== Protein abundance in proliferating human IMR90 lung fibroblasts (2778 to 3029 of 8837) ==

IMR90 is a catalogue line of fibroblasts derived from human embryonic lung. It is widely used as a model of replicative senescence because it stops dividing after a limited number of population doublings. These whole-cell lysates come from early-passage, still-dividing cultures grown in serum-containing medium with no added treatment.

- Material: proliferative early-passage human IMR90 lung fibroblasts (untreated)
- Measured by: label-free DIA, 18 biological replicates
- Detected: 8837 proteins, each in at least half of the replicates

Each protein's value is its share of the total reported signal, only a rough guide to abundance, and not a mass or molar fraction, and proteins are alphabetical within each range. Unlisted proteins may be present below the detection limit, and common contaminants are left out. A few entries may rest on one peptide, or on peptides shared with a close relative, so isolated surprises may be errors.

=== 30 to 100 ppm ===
ABCC4; ACAP2; ACOT8; ACTN2; ADARB2; AHNAK2; ALDH16A1; ALDH4A1; ALG3; AMPH; ANXA3; APOL2; ARFGAP2; ARHGAP21; ARRDC1; ASAP1; ASL; ATP6V0A1; ATP6V1F; AUP1; AVL9; BABAM2; BLM; BRCC3; C1orf198.
C3orf38; CBL; CBS; CCDC93; CDC42EP1; CDH2; CDK5; CDKN1A; CEP41; CGGBP1; CHMP4A; CHPF2; CHTOP; CNOT7; COL4A2; COL8A1; CPSF1; CPT2; CRNKL1; CSTF1; CSTF3; CTIF; CUL5; CUTC; CYRIB.
DARS2; DDX20; DDX56; DEGS1; DERA; DHFR; DHPS; DHX16; DHX38; DIMT1; DNAJA3; DNM1; DPY19L1; EARS2; ECHDC1; EDC3; EEF1E1; ENPP1; ETFDH; EVA1A; EXD2; EXOC1; EXOC2; EXOC5; EXOSC1.
EXOSC3; FAM162A; FAM177A1; FHOD1; FRMD6; FTO; GALM; GALNT7; GAMT; GCLC; GLIPR1; GLRX5; GLTP; GMDS; GMPR2; GNB4; GPKOW; GSK3A; GTPBP10; H1-4; HDGFL3; HECW2; HIKESHI; HIP1R; HMGA2.
HS1BP3; HYPK; IFIT5; IMPDH1; IRF3; ITM2C; IWS1; KIDINS220; LCMT1; LGALS3BP; LIG1; LPAR1; LPCAT2; LTN1; MAP4K4; MFN2; MGAT1; MIPEP; MIX23; MLF2; MPG; MPP1; MRPL22; MRPL57; MRPS25.
MRPS7; MSRA; MSRB2; MSRB3; MTA1; MTIF2; MTOR; MYO10; MYO1E; NCBP2; NDUFA12; NDUFAF4; NDUFB6; NEDD4; NEK1; NEK6; NFYC; NNMT; NOC4L; NOL7; NR3C1; NRM; NUP188; PACSIN3; PDHX.
PEAK1; PEX14; PFDN4; PIGS; PIH1D1; PITHD1; POLR2G; POLR2K; POLR2L; POLR3B; PPAT; PPIL3; PPP1R14B; PPP1R9B; PPP4C; PREB; PRPF38B; PRPF4B; PSMB8; PTK2; RASA3; RBM12B; RCL1; RETREG2; RETREG3.
RFT1; RMDN3; RNF213; RNMT; RPAP3; RPE; RPP30; RPRD1B; RPTOR; RRP1B; RRP9; SAMD4A; SCO1; SDF2L1; SEC23B; SELENBP1; SFXN4; SHFL; SKIC2; SLAIN2; SLC16A1; SLC17A5; SLC20A1; SLC25A4; SLC4A1AP.
SLK; SMAD4; SMPD1; SMPD4; SNIP1; SPC24; SQOR; SRSF4; SSH1; STAMBP; STARD3NL; STAT6; STIM1; STK11IP; STX8; SUPT4H1; SYT11; TAX1BP1; TEX10; TFCP2; TGFBI; THOC2; THOC6; TIPIN; TMA16.
TMEM126A; TMEM47; TMEM70; TNFRSF10B; TPRKB; TRAF2; TRNT1; TSNAX; TUBGCP2; TWSG1; UBE2O; UBE2T; UBE4B; URM1; USP47; UTP25; VMA21; VPS35L; VPS45; VPS51; WASL; WDR26; WDR46; WDR6; XRCC1.
YME1L1; ZW10.